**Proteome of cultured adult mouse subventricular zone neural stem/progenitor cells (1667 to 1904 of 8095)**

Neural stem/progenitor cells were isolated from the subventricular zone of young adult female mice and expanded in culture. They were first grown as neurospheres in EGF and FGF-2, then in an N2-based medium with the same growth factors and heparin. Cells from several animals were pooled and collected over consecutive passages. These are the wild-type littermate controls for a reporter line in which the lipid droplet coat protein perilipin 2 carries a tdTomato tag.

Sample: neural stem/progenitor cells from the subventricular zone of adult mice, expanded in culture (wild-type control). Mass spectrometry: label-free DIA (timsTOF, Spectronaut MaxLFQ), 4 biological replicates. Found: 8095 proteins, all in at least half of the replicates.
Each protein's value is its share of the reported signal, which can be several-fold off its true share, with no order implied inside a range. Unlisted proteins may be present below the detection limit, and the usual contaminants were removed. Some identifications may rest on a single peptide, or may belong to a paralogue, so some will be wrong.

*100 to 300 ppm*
{"Gene name": "Abi2", "Name": "Abl interactor 2"}
{"Gene name": "Akr7a2", "Name": "Aflatoxin B1 aldehyde reductase member 2"}
{"Gene name": "Anapc4", "Name": "Anaphase-promoting complex subunit 4"}
{"Gene name": "Atp6v1h", "Name": "V-type proton ATPase subunit H"}
{"Gene name": "Bcl2l13", "Name": "Bcl-2-like protein 13"}
{"Gene name": "Bicd2", "Name": "Protein bicaudal D homolog 2"}
{"Gene name": "Bola1", "Name": "BolA-like protein 1"}
{"Gene name": "Bola2", "Name": "BolA-like protein 2"}
{"Gene name": "Cdh13", "Name": "Cadherin-13"}
{"Gene name": "Chd8", "Name": "Chromodomain-helicase-DNA-binding protein 8"}
{"Gene name": "Cip2a", "Name": "Protein CIP2A"}
{"Gene name": "Cnot9", "Name": "CCR4-NOT transcription complex subunit 9"}
{"Gene name": "Cpd", "Name": "Carboxypeptidase D"}
{"Gene name": "Csnk1a1", "Name": "Casein kinase I isoform alpha"}
{"Gene name": "Dcaf7", "Name": "DDB1- and CUL4-associated factor 7"}
{"Gene name": "Ddr1", "Name": "Epithelial discoidin domain-containing receptor 1"}
{"Gene name": "Ddx27", "Name": "Probable ATP-dependent RNA helicase DDX27"}
{"Gene name": "Dhrs1", "Name": "Dehydrogenase/reductase SDR family member 1"}
{"Gene name": "Gnaq", "Name": "Guanine nucleotide-binding protein G(q) subunit alpha"}
{"Gene name": "Gns", "Name": "N-acetylglucosamine-6-sulfatase"}
{"Gene name": "Grwd1", "Name": "Glutamate-rich WD repeat-containing protein 1"}
{"Gene name": "Lsm3", "Name": "U6 snRNA-associated Sm-like protein LSm3"}
{"Gene name": "Lypla1", "Name": "Acyl-protein thioesterase 1"}
{"Gene name": "Mrpl37", "Name": "Large ribosomal subunit protein mL37"}
{"Gene name": "Mylk", "Name": "Myosin light chain kinase, smooth muscle"}
{"Gene name": "Ncln", "Name": "BOS complex subunit NCLN"}
{"Gene name": "Ndrg3", "Name": "Protein NDRG3"}
{"Gene name": "Ndufc2", "Name": "NADH dehydrogenase [ubiquinone] 1 subunit C2"}
{"Gene name": "Pitpnb", "Name": "Phosphatidylinositol transfer protein beta isoform"}
{"Gene name": "Plod2", "Name": "Procollagen-lysine,2-oxoglutarate 5-dioxygenase 2"}
{"Gene name": "Psph", "Name": "Phosphoserine phosphatase"}
{"Gene name": "Ptges2", "Name": "Prostaglandin E synthase 2"}
{"Gene name": "Rad50", "Name": "DNA repair protein RAD50"}
{"Gene name": "Rbm10", "Name": "RNA-binding protein 10"}
{"Gene name": "Rbm17", "Name": "Splicing factor 45"}
{"Gene name": "Relch", "Name": "RAB11-binding protein RELCH"}
{"Gene name": "Rfc3", "Name": "Replication factor C subunit 3"}
{"Gene name": "Rnf20", "Name": "E3 ubiquitin-protein ligase BRE1A"}
{"Gene name": "Rnps1", "Name": "RNA-binding protein with serine-rich domain 1"}
{"Gene name": "Rprd1a", "Name": "Regulation of nuclear pre-mRNA domain-containing protein 1A"}
{"Gene name": "Rps27", "Name": "Small ribosomal subunit protein eS27"}
{"Gene name": "Skic8", "Name": "Superkiller complex protein 8"}
{"Gene name": "Snx9", "Name": "Sorting nexin-9"}
{"Gene name": "Tbc1d15", "Name": "TBC1 domain family member 15"}
{"Gene name": "Vps13c", "Name": "Intermembrane lipid transfer protein VPS13C"}

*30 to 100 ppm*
{"Symbol": "Aak1", "Name": "AP2-associated protein kinase 1"}
{"Symbol": "Abhd12", "Name": "Lysophosphatidylserine lipase ABHD12"}
{"Symbol": "Abhd4", "Name": "(Lyso)-N-acylphosphatidylethanolamine lipase"}
{"Symbol": "Acsl4", "Name": "Long-chain-fatty-acid--CoA ligase 4"}
{"Symbol": "Actr10", "Name": "Actin-related protein 10"}
{"Symbol": "Akap8", "Name": "A-kinase anchor protein 8"}
{"Symbol": "Aldh5a1", "Name": "Succinate-semialdehyde dehydrogenase, mitochondrial"}
{"Symbol": "Aldh6a1", "Name": "Methylmalonate-semialdehyde/malonate-semialdehyde dehydrogenase [acylating], mitochondrial"}
{"Symbol": "Amt", "Name": "Aminomethyltransferase, mitochondrial"}
{"Symbol": "Apmap", "Name": "Adipocyte plasma membrane-associated protein"}
{"Symbol": "Arfgap2", "Name": "ADP-ribosylation factor GTPase-activating protein 2"}
{"Symbol": "Arglu1", "Name": "Arginine and glutamate-rich protein 1"}
{"Symbol": "Arl6ip5", "Name": "PRA1 family protein 3"}
{"Symbol": "Arpc1a", "Name": "Actin-related protein 2/3 complex subunit 1A"}
{"Symbol": "Asph", "Name": "Aspartyl/asparaginyl beta-hydroxylase"}
{"Symbol": "Atl3", "Name": "Atlastin-3"}
{"Symbol": "Atp1b1", "Name": "Sodium/potassium-transporting ATPase subunit beta-1"}
{"Symbol": "Atp5if1", "Name": "ATPase inhibitor, mitochondrial"}
{"Symbol": "Atp6v0a1", "Name": "V-type proton ATPase 116 kDa subunit a 1"}
{"Symbol": "Bag5", "Name": "BAG family molecular chaperone regulator 5"}
{"Symbol": "Bcan", "Name": "Brevican core protein"}
{"Symbol": "Bcas2", "Name": "Pre-mRNA-splicing factor SPF27"}
{"Symbol": "Bdh1", "Name": "D-beta-hydroxybutyrate dehydrogenase, mitochondrial"}
{"Symbol": "Bphl", "Name": "Serine hydrolase BPHL"}
{"Symbol": "Brd4", "Name": "Bromodomain-containing protein 4"}
{"Symbol": "Brk1", "Name": "Protein BRICK1"}
{"Symbol": "Cask", "Name": "Peripheral plasma membrane protein CASK"}
{"Symbol": "Casp7", "Name": "Caspase-7"}
{"Symbol": "Celf1", "Name": "CUGBP Elav-like family member 1"}
{"Symbol": "Cfdp1", "Name": "Craniofacial development protein 1"}
{"Symbol": "Chmp4b", "Name": "Charged multivesicular body protein 4b"}
{"Symbol": "Commd3", "Name": "COMM domain-containing protein 3"}
{"Symbol": "Copz1", "Name": "Coatomer subunit zeta-1"}
{"Symbol": "Cpsf7", "Name": "Cleavage and polyadenylation specificity factor subunit 7"}
{"Symbol": "Cstf3", "Name": "Cleavage stimulation factor subunit 3"}
{"Symbol": "Ctdp1", "Name": "RNA polymerase II subunit A C-terminal domain phosphatase"}
{"Symbol": "Cul5", "Name": "Cullin-5"}
{"Symbol": "Dad1", "Name": "Dolichyl-diphosphooligosaccharide--protein glycosyltransferase subunit DAD1"}
{"Symbol": "Dctn4", "Name": "Dynactin subunit 4"}
{"Symbol": "Ddx47", "Name": "Probable ATP-dependent RNA helicase DDX47"}
{"Symbol": "Dhcr24", "Name": "Delta(24)-sterol reductase"}
{"Symbol": "Dnajb11", "Name": "DnaJ homolog subfamily B member 11"}
{"Symbol": "Echdc1", "Name": "Ethylmalonyl-CoA decarboxylase"}
{"Symbol": "Eif4h", "Name": "Eukaryotic translation initiation factor 4H"}
{"Symbol": "Emc2", "Name": "ER membrane protein complex subunit 2"}
{"Symbol": "Emc7", "Name": "Endoplasmic reticulum membrane protein complex subunit 7"}
{"Symbol": "Emd", "Name": "Emerin"}
{"Symbol": "Erbin", "Name": "Erbin"}
{"Symbol": "Fen1", "Name": "Flap endonuclease 1"}
{"Symbol": "Fth1", "Name": "Ferritin heavy chain"}
{"Symbol": "Ftsj3", "Name": "pre-rRNA 2'-O-ribose RNA methyltransferase FTSJ3"}
{"Symbol": "Fut8", "Name": "Alpha-(1,6)-fucosyltransferase"}
{"Symbol": "Gale", "Name": "UDP-glucose 4-epimerase"}
{"Symbol": "Galnt2", "Name": "Polypeptide N-acetylgalactosaminyltransferase 2"}
{"Symbol": "Gap43", "Name": "Neuromodulin"}
{"Symbol": "Garem2", "Name": "GRB2-associated and regulator of MAPK protein 2"}
{"Symbol": "Gatad2b", "Name": "Transcriptional repressor p66-beta"}
{"Symbol": "Gclc", "Name": "Glutamate--cysteine ligase catalytic subunit"}
{"Symbol": "Gfus", "Name": "GDP-L-fucose synthase"}
{"Symbol": "Gltp", "Name": "Glycolipid transfer protein"}
{"Symbol": "Glyr1", "Name": "Cytokine-like nuclear factor N-PAC"}
{"Symbol": "Gmfb", "Name": "Glia maturation factor beta"}
{"Symbol": "Golga2", "Name": "Golgin subfamily A member 2"}
{"Symbol": "Grk2", "Name": "Beta-adrenergic receptor kinase 1"}
{"Symbol": "Grsf1", "Name": "G-rich sequence factor 1"}
{"Symbol": "Gtf2b", "Name": "Transcription initiation factor IIB"}
{"Symbol": "Gtpbp1", "Name": "GTP-binding protein 1"}
{"Symbol": "Hacd3", "Name": "Very-long-chain (3R)-3-hydroxyacyl-CoA dehydratase 3"}
{"Symbol": "Hdac2", "Name": "Histone deacetylase 2"}
{"Symbol": "Hdhd2", "Name": "Haloacid dehalogenase-like hydrolase domain-containing protein 2"}
{"Symbol": "Hmgcl", "Name": "Hydroxymethylglutaryl-CoA lyase, mitochondrial"}
{"Symbol": "Hmox2", "Name": "Heme oxygenase 2"}
{"Symbol": "Hras", "Name": "GTPase HRas"}
{"Symbol": "Igf2r", "Name": "Cation-independent mannose-6-phosphate receptor"}
{"Symbol": "Ints3", "Name": "Integrator complex subunit 3"}
{"Symbol": "Ints4", "Name": "Integrator complex subunit 4"}
{"Symbol": "Irf2bp2", "Name": "Interferon regulatory factor 2-binding protein 2"}
{"Symbol": "Itga5", "Name": "Integrin alpha-5"}
{"Symbol": "Kdm5c", "Name": "Lysine-specific demethylase 5C"}
{"Symbol": "Kif2c", "Name": "Kinesin-like protein KIF2C"}
{"Symbol": "Lin7c", "Name": "Protein lin-7 homolog C"}
{"Symbol": "Lman1", "Name": "Protein ERGIC-53"}
{"Symbol": "Lsm6", "Name": "U6 snRNA-associated Sm-like protein LSm6"}
{"Symbol": "Ltn1", "Name": "E3 ubiquitin-protein ligase listerin"}
{"Symbol": "Luc7l", "Name": "Putative RNA-binding protein Luc7-like 1"}
{"Symbol": "Magi1", "Name": "Membrane-associated guanylate kinase, WW and PDZ domain-containing protein 1"}
{"Symbol": "Man2c1", "Name": "Alpha-mannosidase 2C1"}
{"Symbol": "Map2k2", "Name": "Dual specificity mitogen-activated protein kinase kinase 2"}
{"Symbol": "Mbd3", "Name": "Methyl-CpG-binding domain protein 3"}
{"Symbol": "Med14", "Name": "Mediator of RNA polymerase II transcription subunit 14"}
{"Symbol": "Mmp15", "Name": "Matrix metalloproteinase-15"}
{"Symbol": "Mms19", "Name": "MMS19 nucleotide excision repair protein homolog"}
{"Symbol": "Mprip", "Name": "Myosin phosphatase Rho-interacting protein"}
{"Symbol": "Mrpl13", "Name": "Large ribosomal subunit protein uL13m"}
{"Symbol": "Mrpl19", "Name": "Large ribosomal subunit protein bL19m"}
{"Symbol": "Mrpl38", "Name": "Large ribosomal subunit protein mL38"}
{"Symbol": "Mrps27", "Name": "Small ribosomal subunit protein mS27"}
{"Symbol": "Naa35", "Name": "N-alpha-acetyltransferase 35, NatC auxiliary subunit"}
{"Symbol": "Ncdn", "Name": "Neurochondrin"}
{"Symbol": "Ndufb6", "Name": "NADH dehydrogenase [ubiquinone] 1 beta subcomplex subunit 6"}
{"Symbol": "Nedd8", "Name": "Ubiquitin-like protein NEDD8"}
{"Symbol": "Nelfcd", "Name": "Negative elongation factor D"}
{"Symbol": "Nipbl", "Name": "Nipped-B-like protein"}
{"Symbol": "Nisch", "Name": "Nischarin"}
{"Symbol": "Nmral1", "Name": "NmrA-like family domain-containing protein 1"}
{"Symbol": "Nrxn1", "Name": "Neurexin-1"}
{"Symbol": "Nudcd3", "Name": "NudC domain-containing protein 3"}
{"Symbol": "Nudt5", "Name": "ADP-sugar pyrophosphatase"}
{"Symbol": "Nufip2", "Name": "FMR1-interacting protein NUFIP2"}
{"Symbol": "Nup188", "Name": "Nucleoporin NUP188"}
{"Symbol": "Nup54", "Name": "Nuclear pore complex protein Nup54"}
{"Symbol": "Ociad1", "Name": "OCIA domain-containing protein 1"}
{"Symbol": "Ogfr", "Name": "Opioid growth factor receptor"}
{"Symbol": "Osbpl8", "Name": "Oxysterol-binding protein-related protein 8"}
{"Symbol": "Pbk", "Name": "Lymphokine-activated killer T-cell-originated protein kinase"}
{"Symbol": "Pef1", "Name": "Peflin"}
{"Symbol": "Pepd", "Name": "Xaa-Pro dipeptidase"}
{"Symbol": "Pgm3", "Name": "Phosphoacetylglucosamine mutase"}
{"Symbol": "Phlpp1", "Name": "PH domain leucine-rich repeat-containing protein phosphatase 1"}
{"Symbol": "Pi4ka", "Name": "Phosphatidylinositol 4-kinase alpha"}
{"Symbol": "Plbd2", "Name": "Putative phospholipase B-like 2"}
{"Symbol": "Plpbp", "Name": "Pyridoxal phosphate homeostasis protein"}
{"Symbol": "Pmm1", "Name": "Phosphomannomutase 1"}
{"Symbol": "Pnkp", "Name": "Bifunctional polynucleotide phosphatase/kinase"}
{"Symbol": "Poglut2", "Name": "Protein O-glucosyltransferase 2"}
{"Symbol": "Pogz", "Name": "Pogo transposable element with ZNF domain"}
{"Symbol": "Polr2c", "Name": "DNA-directed RNA polymerase II subunit RPB3"}
{"Symbol": "Ppm1a", "Name": "Protein phosphatase 1A"}
{"Symbol": "Ppp1ca", "Name": "Serine/threonine-protein phosphatase PP1-alpha catalytic subunit"}
{"Symbol": "Ppp1cb", "Name": "Serine/threonine-protein phosphatase PP1-beta catalytic subunit"}
{"Symbol": "Ppp1r9b", "Name": "Neurabin-2"}
{"Symbol": "Ppp2r5e", "Name": "Serine/threonine-protein phosphatase 2A 56 kDa regulatory subunit epsilon isoform"}
{"Symbol": "Ppp4c", "Name": "Serine/threonine-protein phosphatase 4 catalytic subunit"}
{"Symbol": "Preb", "Name": "Guanine nucleotide-exchange factor SEC12"}
{"Symbol": "Prkaa1", "Name": "5'-AMP-activated protein kinase catalytic subunit alpha-1"}
{"Symbol": "Prkar2a", "Name": "cAMP-dependent protein kinase type II-alpha regulatory subunit"}
{"Symbol": "Pura", "Name": "Transcriptional activator protein Pur-alpha"}
{"Symbol": "Rab3b", "Name": "Ras-related protein Rab-3B"}
{"Symbol": "Rab3gap1", "Name": "Rab3 GTPase-activating protein catalytic subunit"}
{"Symbol": "Rala", "Name": "Ras-related protein Ral-A"}
{"Symbol": "Ranbp3", "Name": "Ran-binding protein 3"}
{"Symbol": "Ranbp9", "Name": "Ran-binding protein 9"}
{"Symbol": "Rbm15", "Name": "RNA-binding protein 15"}
{"Symbol": "Rbm4b", "Name": "RNA-binding protein 4B"}
{"Symbol": "Rif1", "Name": "Telomere-associated protein RIF1"}
{"Symbol": "Rnf40", "Name": "E3 ubiquitin-protein ligase BRE1B"}
{"Symbol": "Rpa2", "Name": "Replication protein A 32 kDa subunit"}
{"Symbol": "Rpl22l1", "Name": "Ribosomal protein eL22-like 1"}
{"Symbol": "Rpl29", "Name": "Large ribosomal subunit protein eL29"}
{"Symbol": "Rpl34", "Name": "Large ribosomal subunit protein eL34"}
{"Symbol": "Rprd1b", "Name": "Regulation of nuclear pre-mRNA domain-containing protein 1B"}
{"Symbol": "Rptor", "Name": "Regulatory-associated protein of mTOR"}
{"Symbol": "Saal1", "Name": "Protein SAAL1"}
{"Symbol": "Sbf1", "Name": "Myotubularin-related protein 5"}
{"Symbol": "Selenof", "Name": "Selenoprotein F"}
{"Symbol": "Septin3", "Name": "Neuronal-specific septin-3"}
{"Symbol": "Sik3", "Name": "Serine/threonine-protein kinase SIK3"}
{"Symbol": "Slc12a4", "Name": "Solute carrier family 12 member 4"}
{"Symbol": "Slc5a3", "Name": "Sodium/myo-inositol cotransporter"}
{"Symbol": "Slc6a1", "Name": "Sodium- and chloride-dependent GABA transporter 1"}
{"Symbol": "Smad1", "Name": "Mothers against decapentaplegic homolog 1"}
{"Symbol": "Smarcb1", "Name": "SWI/SNF-related matrix-associated actin-dependent regulator of chromatin subfamily B member 1"}
{"Symbol": "Smarcd1", "Name": "SWI/SNF-related matrix-associated actin-dependent regulator of chromatin subfamily D member 1"}
{"Symbol": "Snrpa", "Name": "U1 small nuclear ribonucleoprotein A"}
{"Symbol": "Srp14", "Name": "Signal recognition particle 14 kDa protein"}
{"Symbol": "Tcof1", "Name": "Treacle protein"}
{"Symbol": "Thada", "Name": "tRNA (32-2'-O)-methyltransferase regulator THADA"}
{"Symbol": "Tia1", "Name": "Cytotoxic granule associated RNA binding protein TIA1"}
{"Symbol": "Tial1", "Name": "Nucleolysin TIAR"}
{"Symbol": "Tln2", "Name": "Talin-2"}
{"Symbol": "Tm9sf2", "Name": "Transmembrane 9 superfamily member 2"}
{"Symbol": "Tmsb10", "Name": "Thymosin beta-10"}
{"Symbol": "Tra2a", "Name": "Transformer-2 protein homolog alpha"}
{"Symbol": "Trmt2a", "Name": "tRNA (uracil-5-)-methyltransferase homolog A"}
{"Symbol": "Trps1", "Name": "Zinc finger transcription factor Trps1"}
{"Symbol": "Tsfm", "Name": "Elongation factor Ts, mitochondrial"}
{"Symbol": "Tsnax", "Name": "Translin-associated protein X"}
{"Symbol": "Ttc3", "Name": "E3 ubiquitin-protein ligase TTC3"}
{"Symbol": "Txlna", "Name": "Alpha-taxilin"}
{"Symbol": "Uqcr10", "Name": "Cytochrome b-c1 complex subunit 9"}
{"Symbol": "Usp19", "Name": "Ubiquitin carboxyl-terminal hydrolase 19"}
{"Symbol": "Vps35l", "Name": "VPS35 endosomal protein-sorting factor-like"}
{"Symbol": "Wapl", "Name": "Wings apart-like protein homolog"}
{"Symbol": "Wdfy3", "Name": "WD repeat and FYVE domain-containing protein 3"}
{"Symbol": "Wdr26", "Name": "WD repeat-containing protein 26"}
{"Symbol": "Wdr43", "Name": "WD repeat-containing protein 43"}
{"Symbol": "Wdr5", "Name": "WD repeat-containing protein 5"}
{"Symbol": "Wdr6", "Name": "tRNA (34-2'-O)-methyltransferase regulator WDR6"}
{"Symbol": "Wdr82", "Name": "WD repeat-containing protein 82"}
{"Symbol": "Xpot", "Name": "Exportin-T"}
{"Symbol": "Zmpste24", "Name": "CAAX prenyl protease 1 homolog"}
{"Symbol": "Znf638", "Name": "Zinc finger protein 638"}
{"Symbol": "Zyx", "Name": "Zyxin"}